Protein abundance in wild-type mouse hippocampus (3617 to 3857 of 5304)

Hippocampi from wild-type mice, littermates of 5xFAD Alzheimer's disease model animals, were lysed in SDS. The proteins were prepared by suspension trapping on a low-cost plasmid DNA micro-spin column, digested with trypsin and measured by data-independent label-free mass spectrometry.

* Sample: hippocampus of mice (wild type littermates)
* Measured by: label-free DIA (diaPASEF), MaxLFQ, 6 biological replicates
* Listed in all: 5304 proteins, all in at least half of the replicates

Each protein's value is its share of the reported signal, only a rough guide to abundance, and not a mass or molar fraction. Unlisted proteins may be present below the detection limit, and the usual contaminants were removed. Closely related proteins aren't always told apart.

Eukaryotic initiation factor 4A-III (Eif4a3): 22 ppm; Zinc finger CCCH domain-containing protein 15 (Zc3h15): 22 ppm; Cullin-4B (Cul4b): 22 ppm; Dedicator of cytokinesis protein 1 (Dock1): 22 ppm; Acidic leucine-rich nuclear phosphoprotein 32 family member B (Anp32b): 22 ppm; Alpha-methylacyl-CoA racemase (Amacr): 22 ppm; Pre-mRNA-processing factor 19 (Prpf19): 22 ppm; Anoctamin-10 (Ano10): 22 ppm; Polyisoprenoid diphosphate/phosphate phosphohydrolase PLPP6 (Plpp6): 22 ppm; ATP-dependent RNA helicase DHX29 (Dhx29): 22 ppm; Bone morphogenetic protein receptor type-2 (Bmpr2): 22 ppm; N-alpha-acetyltransferase 25, NatB auxiliary subunit (Naa25): 22 ppm; Glycogen [starch] synthase, muscle (Gys1): 22 ppm; Transmembrane protein 132E (Tmem132e): 22 ppm; Chloride intracellular channel protein 1 (Clic1): 22 ppm; Protein phosphatase 1L (Ppm1l): 22 ppm.
N-acylethanolamine-hydrolyzing acid amidase (Naaa): 22 ppm; Guanine nucleotide-binding protein subunit beta-4 (Gnb4): 22 ppm; BRISC and BRCA1-A complex member 2 (Babam2): 22 ppm; Putative divalent cation/proton antiporter TMEM165 (Tmem165): 22 ppm; Serine/threonine-protein kinase WNK1 (Wnk1): 22 ppm; Arginine-hydroxylase NDUFAF5, mitochondrial (Ndufaf5): 22 ppm; Anillin (Anln): 22 ppm; RIKEN cDNA 0610012G03 gene (0610012G03Rik): 22 ppm; Aminoacyl tRNA synthase complex-interacting multifunctional protein 2 (Aimp2): 22 ppm; CTP synthase 1 (Ctps1): 22 ppm; Autophagy-related protein 9A (Atg9a): 22 ppm; UBX domain-containing protein 1 (Ubxn1): 22 ppm; WD repeat domain phosphoinositide-interacting protein 3 (Wdr45b): 22 ppm; GPI inositol-deacylase (Pgap1): 22 ppm; Kinesin heavy chain isoform 5A (Kif5a): 22 ppm; Oxysterol-binding protein-related protein 10 (Osbpl10): 21 ppm.
Actin-binding protein WASF2 (Wasf2): 21 ppm; Glutamate receptor ionotropic, kainate 3 (Grik3): 21 ppm; Protein deacetylase HDAC6 (Hdac6): 21 ppm; Coiled-coil domain-containing protein 93 (Ccdc93): 21 ppm; AFG1-like ATPase (Afg1l): 21 ppm; Uncharacterized aarF domain-containing protein kinase 5 (Adck5): 21 ppm; Mannose-1-phosphate guanylyltransferase regulatory subunit alpha (Gmppa): 21 ppm; Leucine-rich repeat-containing protein 40 (Lrrc40): 21 ppm; Glutamate receptor ionotropic, kainate 5 (Grik5): 21 ppm; Repulsive guidance molecule A (Rgma): 21 ppm; Sequestosome-1 (Sqstm1): 21 ppm; P2X purinoceptor 7 (P2rx7): 21 ppm; Peroxisomal carnitine O-octanoyltransferase (Crot): 21 ppm; Receptor tyrosine-protein kinase erbB-4 (Erbb4): 21 ppm; Tetratricopeptide repeat protein 39C (Ttc39c): 21 ppm; Megakaryocyte-associated tyrosine-protein kinase (Matk): 21 ppm.
Pcdha6 protein (Pcdha6): 21 ppm, found in 4 of 6; Glucose-induced degradation protein 8 homolog (Gid8): 21 ppm; Ribosomal protein eL22-like 1 (Rpl22l1): 21 ppm; Dual specificity mitogen-activated protein kinase kinase 7 (Map2k7): 21 ppm; Glycosaminoglycan xylosylkinase (Fam20b): 21 ppm; Target of rapamycin complex subunit LST8 (Mlst8): 21 ppm; Mitogen-activated protein kinase kinase kinase kinase 3 (Map4k3): 21 ppm; Small ribosomal subunit protein uS14m (Mrps14): 21 ppm; Ubiquitin carboxyl-terminal hydrolase 19 (Usp19): 21 ppm; Adhesion G protein-coupled receptor L2 (Adgrl2): 21 ppm; Signal recognition particle 14 kDa protein (Srp14): 21 ppm; BTB/POZ domain-containing protein KCTD8 (Kctd8): 21 ppm; Contactin-4 (Cntn4): 21 ppm; WD repeat-containing protein 91 (Wdr91): 21 ppm; Cyclin-dependent kinase inhibitor 1B (Cdkn1b): 21 ppm; Trafficking protein particle complex subunit 12 (Trappc12): 21 ppm.
Alpha/beta hydrolase domain-containing protein 17A (Abhd17a): 21 ppm; Epidermal growth factor receptor (Egfr): 21 ppm; Protein furry homolog (Fry): 21 ppm; TBC domain-containing protein kinase-like protein (Tbck): 21 ppm; Protein farnesyltransferase subunit beta (Fntb): 21 ppm; BRO1 domain-containing protein BROX (Brox): 21 ppm; Transmembrane and ubiquitin-like domain-containing protein 1 (Tmub1): 21 ppm; Ubiquitin carboxyl-terminal hydrolase MINDY-2 (Mindy2): 21 ppm; Pecanex-like protein 1 (Pcnx1): 21 ppm; Synaptotagmin-13 (Syt13): 21 ppm; KIF-binding protein (Kifbp): 21 ppm; Osteoclast-stimulating factor 1 (Ostf1): 21 ppm; 4'-phosphopantetheine phosphatase (Pank4): 21 ppm; Protein phosphatase 1 regulatory subunit 12C (Ppp1r12c): 21 ppm; Rho GTPase-activating protein 31 (Arhgap31): 21 ppm; Acetoacetyl-CoA synthetase (Aacs): 21 ppm.
Transforming acidic coiled-coil-containing protein 1 (Tacc1): 21 ppm; Serine/threonine-protein phosphatase CPPED1 (Cpped1): 21 ppm; Large ribosomal subunit protein uL10m (Mrpl10): 21 ppm; Glutamyl-tRNA(Gln) amidotransferase subunit B, mitochondrial (Gatb): 21 ppm; Semaphorin-4D (Sema4d): 21 ppm; Ephrin type-A receptor 5 (Epha5): 21 ppm; Tyrosine-protein kinase CSK (Csk): 21 ppm; Coatomer subunit epsilon (Cope): 21 ppm; Kv channel-interacting protein 4 (Kcnip4): 21 ppm; Bcl2-associated agonist of cell death (Bad): 21 ppm; DENN domain-containing protein 10 (Dennd10): 21 ppm; E3 ubiquitin-protein ligase HECTD3 (Hectd3): 21 ppm; SNARE-associated protein Snapin (Snapin): 21 ppm; DnaJ homolog subfamily C member 16 (Dnajc16): 21 ppm; Ubiquitin carboxyl-terminal hydrolase 4 (Usp4): 21 ppm; Serine/threonine-protein kinase TAO3 (Taok3): 21 ppm.
Immunity-related GTPase family M protein 1 (Irgm1): 21 ppm; Protein phosphatase 1F (Ppm1f): 21 ppm; Enhancer of mRNA-decapping protein 4 (Edc4): 21 ppm; Ig gamma-2A chain C region secreted form (P01864): 21 ppm; Melanoma inhibitory activity protein 2 (Mia2): 21 ppm; RNA-binding protein Ro60 (RO60): 21 ppm; Rho guanine nucleotide exchange factor 17 (Arhgef17): 20 ppm; Dystrobrevin beta (Dtnb): 20 ppm; Serine/threonine-protein kinase STK11 (Stk11): 20 ppm; Noelin-2 (Olfm2): 20 ppm; Galactocerebrosidase (Galc): 20 ppm; Mitotic checkpoint protein BUB3 (Bub3): 20 ppm; Spermatogenesis-associated protein 2 (Spata2): 20 ppm; Calsyntenin-3 (Clstn3): 20 ppm; Microtubule-associated serine/threonine-protein kinase 4 (Mast4): 20 ppm; Bis(5'-nucleosyl)-tetraphosphatase [asymmetrical] (Nudt2): 20 ppm.
Contactin-associated protein-like 4 (Cntnap4): 20 ppm; Netrin receptor UNC5C (Unc5c): 20 ppm; Small ribosomal subunit protein mS40 (Mrps18b): 20 ppm; A-type potassium channel modulatory protein KCNIP2 (Kcnip2): 20 ppm; Activity-regulated cytoskeleton-associated protein (Arc): 20 ppm; MAM domain-containing glycosylphosphatidylinositol anchor protein 1 (Mdga1): 20 ppm; Small nuclear ribonucleoprotein Sm D3 (Snrpd3): 20 ppm; Host cell factor 1 (Hcfc1): 20 ppm; Nucleosome assembly protein 1-like 5 (Nap1l5): 20 ppm; Endoplasmic reticulum lectin 1 (Erlec1): 20 ppm; Pterin-4-alpha-carbinolamine dehydratase (Pcbd1): 20 ppm, found in 5 of 6; Relaxin-3 (Rln3): 20 ppm; Guided entry of tail-anchored proteins factor 1 (Get1): 20 ppm; Protein unc-119 homolog B (Unc119b): 20 ppm; c-Myc-binding protein (Mycbp): 20 ppm; Muscarinic acetylcholine receptor M3 (Chrm3): 20 ppm.
Amyloid-beta A4 precursor protein-binding family A member 2 (Apba2): 20 ppm; Rho GTPase-activating protein 33 (Arhgap33): 20 ppm; Vacuolar protein sorting-associated protein 8 homolog (Vps8): 20 ppm; Histidine--tRNA ligase, mitochondrial (Hars2): 20 ppm; Tyrosine-protein kinase receptor TYRO3 (Tyro3): 20 ppm; Ubiquinone biosynthesis protein COQ4 homolog, mitochondrial (Coq4): 20 ppm; Tau-tubulin kinase 1 (Ttbk1): 20 ppm; USP domain-containing protein (Usp31): 20 ppm; Heterogeneous nuclear ribonucleoprotein H3 (Hnrnph3): 20 ppm; Proteasome activator complex subunit 2 (Psme2): 20 ppm; SEC23-interacting protein (Sec23ip): 20 ppm; CUB and Sushi multiple domains 2 (Csmd2): 20 ppm; Ubiquitin carboxyl-terminal hydrolase 11 (Usp11): 20 ppm; Trafficking protein particle complex 8 (Trappc8): 20 ppm; ATP-dependent RNA helicase DDX3Y (Ddx3y): 20 ppm; Protein FAM3C (Fam3c): 20 ppm.
5'-AMP-activated protein kinase subunit gamma-1 (Prkag1): 20 ppm; Tryptophan--tRNA ligase, mitochondrial (Wars2): 20 ppm; Dynein axonemal light chain 4 (Dnal4): 20 ppm; Mitogen-activated protein kinase kinase kinase kinase 4 (Map4k4): 20 ppm; Coiled-coil domain-containing protein 124 (Ccdc124): 20 ppm; Alanyl-tRNA editing protein Aarsd1 (Aarsd1): 20 ppm; Receptor-type tyrosine-protein phosphatase R (Ptprr): 20 ppm; ATP-binding cassette, sub-family C (CFTR/MRP), member 8 (Abcc8): 20 ppm; Casein kinase I isoform gamma-2 (Csnk1g2): 20 ppm; DnaJ homolog subfamily C member 10 (Dnajc10): 20 ppm; Pribosyltran_N domain-containing protein (Prps1l1): 20 ppm, found in 5 of 6; Cathepsin F (Ctsf): 20 ppm; Small integral membrane protein 12 (Smim12): 20 ppm; Signal peptide peptidase (Hm13): 20 ppm; LIM domain only 7 (Lmo7): 20 ppm; FMR1-interacting protein NUFIP2 (Nufip2): 20 ppm.
Importin subunit alpha-3 (Kpna4): 20 ppm; N-terminal EF-hand calcium-binding protein 1 (Necab1): 20 ppm; Endoplasmic reticulum-Golgi intermediate compartment protein 3 (Ergic3): 20 ppm; Fibroblast growth factor 13 (Fgf13): 20 ppm, found in 5 of 6; Cytochrome c oxidase subunit 7A1, mitochondrial (Cox7a1): 20 ppm; LIM and calponin homology domains-containing protein 1 (Limch1): 20 ppm; SAP domain-containing ribonucleoprotein (Sarnp): 20 ppm; Autophagy-related protein 2 homolog B (Atg2b): 20 ppm; GTP-binding protein 1 (Gtpbp1): 20 ppm; Protein DDI1 homolog 2 (Ddi2): 20 ppm; Ganglioside-induced differentiation-associated protein 2 (Gdap2): 20 ppm; Ephrin-B2 (Efnb2): 20 ppm; Serine/threonine-protein kinase ULK3 (Ulk3): 19 ppm; Cilia- and flagella-associated protein 418 (Cfap418): 19 ppm; DENN domain-containing protein 1A (Dennd1a): 19 ppm; Transmembrane protein 135 (Tmem135): 19 ppm.
Large ribosomal subunit protein bL33m (Mrpl33): 19 ppm; Rho guanine nucleotide exchange factor 18 (Arhgef18): 19 ppm; Protocadherin 17 (Pcdh17): 19 ppm; Pleckstrin homology domain-containing family G member 5 (Plekhg5): 19 ppm; D-glutamate cyclase, mitochondrial (Dglucy): 19 ppm; Uroporphyrinogen decarboxylase (Urod): 19 ppm; Calpain-7 (Capn7): 19 ppm; Prominin-1 (Prom1): 19 ppm; Potassium voltage-gated channel subfamily KQT member 3 (Kcnq3): 19 ppm; Signal recognition particle receptor subunit alpha (Srpra): 19 ppm; Importin subunit alpha-5 (Kpna1): 19 ppm; E3 ubiquitin-protein ligase HECW2 (Hecw2): 19 ppm; Leucine-rich repeat transmembrane protein FLRT2 (Flrt2): 19 ppm; Acyl-coenzyme A thioesterase 8 (Acot8): 19 ppm; Small ubiquitin-related modifier 1 (Sumo1): 19 ppm; Ubiquitin-like modifier-activating enzyme ATG7 (Atg7): 19 ppm.
Heterogeneous nuclear ribonucleoprotein L-like (Hnrnpll): 19 ppm; Pre-B-cell leukemia transcription factor-interacting protein 1 (Pbxip1): 19 ppm; Trans-Golgi network integral membrane protein 1 (Tgoln1): 19 ppm; Phospholipase DDHD1 (Ddhd1): 19 ppm; Junction-mediating and -regulatory protein (Jmy): 19 ppm; Activin receptor type-1B (Acvr1b): 19 ppm; Ran GTPase-activating protein 1 (Rangap1): 19 ppm; Activin receptor type-1 (Acvr1): 19 ppm; Girdin (Ccdc88a): 19 ppm; Opioid growth factor receptor-like protein 1 (Ogfrl1): 19 ppm; F-box only protein 3 (Fbxo3): 19 ppm; Protein FAM234A (Fam234a): 19 ppm; Methylmalonic aciduria type A homolog, mitochondrial (Mmaa): 19 ppm; Synapse-associated protein 1 (Syap1): 19 ppm; Alanine aminotransferase 1 (Gpt): 19 ppm; Erbin (Erbin): 19 ppm.
Multiple PDZ domain protein (Mpdz): 19 ppm; DDRGK domain-containing protein 1 (Ddrgk1): 19 ppm; Beta-1,4 N-acetylgalactosaminyltransferase 1 (B4galnt1): 19 ppm; Poly [ADP-ribose] polymerase 1 (Parp1): 19 ppm; Choline-phosphate cytidylyltransferase B (Pcyt1b): 19 ppm; Thymosin beta-10 (Tmsb10): 19 ppm; Protein LZIC (Lzic): 19 ppm; Vacuolar protein sorting-associated protein 41 homolog (Vps41): 19 ppm; A-kinase anchor protein 1, mitochondrial (Akap1): 19 ppm; Intraflagellar transport protein 22 homolog (Ift22): 19 ppm; Tether containing UBX domain for GLUT4 (Aspscr1): 19 ppm; Phosphorylase b kinase regulatory subunit alpha, liver isoform (Phka2): 19 ppm; Histone deacetylase 2 (Hdac2): 19 ppm; Mitoguardin 1 (Miga1): 19 ppm; NAD-dependent protein deacetylase sirtuin-3 (Sirt3): 19 ppm; Tubulin-specific chaperone C (Tbcc): 19 ppm.
Uncharacterized protein C1orf21 homolog (MGI:1916649): 19 ppm; E3 ubiquitin-protein ligase ARIH1 (Arih1): 19 ppm; DnaJ homolog subfamily B member 5 (Dnajb5): 19 ppm; Lamin-B1 (Lmnb1): 19 ppm; cAMP-regulated phosphoprotein 21 (Arpp21): 19 ppm; Protein shisa-9 (Shisa9): 19 ppm; Sorting nexin-9 (Snx9): 19 ppm; Aminoacylase-1 (Acy1): 19 ppm; 1-phosphatidylinositol 4,5-bisphosphate phosphodiesterase (Plcb4): 19 ppm; Complement C1q-like protein 3 (C1ql3): 19 ppm; Uncharacterized protein C6orf47 homolog (D17h6s53e): 19 ppm; Sorting nexin-16 (Snx16): 19 ppm; ICOS ligand (Icoslg): 19 ppm; Exonuclease 3'-5' domain-containing protein 2 (Exd2): 19 ppm; Phosphatidylinositol 3-kinase regulatory subunit beta (Pik3r2): 19 ppm; Transmembrane protein 245 (Tmem245): 19 ppm.
WW domain-binding protein 11 (Wbp11): 19 ppm.